Chlorocebus sabaeus RAE1 Ribonucleic acid export 1

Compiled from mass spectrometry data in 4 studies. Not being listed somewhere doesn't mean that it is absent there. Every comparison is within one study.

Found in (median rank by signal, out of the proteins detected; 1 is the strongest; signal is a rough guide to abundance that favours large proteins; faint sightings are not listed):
• Vero E6 cells; no. 960 of 5100 (2 studies, 580 to 1300)
• Vero E6 cells (Chlorocebus sabaeus with Severe acute respiratory syndrome coronavirus 2); no. 1300 of 4400 (3 studies, 550 to 1500)
• COS-7 cells; no. 2000 of 7900 (1 study)